Title: MARK1 (Non-specific serine/threonine protein kinase) in Gallus gallus

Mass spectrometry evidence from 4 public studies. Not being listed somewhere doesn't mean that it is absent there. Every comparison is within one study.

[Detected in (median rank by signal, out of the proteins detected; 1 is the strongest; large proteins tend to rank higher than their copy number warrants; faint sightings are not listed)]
liver	no. 1700 of 5300 (1 study)
chondrogenic micromass culture	no. 2500 of 5900 (1 study)
brain	no. 2700 of 6300 (1 study)
bursa of Fabricius (Gallus gallus with Reticuloendotheliosis virus)	no. 3000 of 5600 (1 study)

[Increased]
chondrogenic micromass cultures from chicken embryonic limb bud chondroprogenitor cells | day 6 vs day 1 of chondrogenic culture | 1.6x (n=3)